Drosophila melanogaster Ugt317A1, RE07815p [Q9W228]

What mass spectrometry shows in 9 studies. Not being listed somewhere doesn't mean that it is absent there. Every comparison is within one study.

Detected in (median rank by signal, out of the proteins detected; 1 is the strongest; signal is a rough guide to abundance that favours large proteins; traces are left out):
- prepupa: #1400 of 6900 (1 study)
- S2R+ cells: #1700 of 4200 (1 study)
- larva: #1900 of 5100 (2 studies, 1800 to 2000)
- testis: #2300 of 5700 (1 study)
- flight muscle: #1500 of 2200 (1 study)
- head: #3400 of 5800 (2 studies, 2900 to 3800)

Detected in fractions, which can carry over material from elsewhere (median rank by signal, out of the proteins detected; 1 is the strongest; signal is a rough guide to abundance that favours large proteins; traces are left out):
- S2 cells, lipid droplets: #290 of 4100 (1 study)
- L2-4 cells, membranes: #550 of 3900 (1 study)
- L2-4 cells, soluble nuclear extract: #760 of 3800 (1 study)
- L2-4 cells, final pellet: #830 of 3300 (1 study)
- L2-4 cells, chromatin: #960 of 3400 (1 study)

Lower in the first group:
- Virilizer knockdown vs lacZ control knockdown [Drosophila S2R+ cells]: 2.2× (n=4)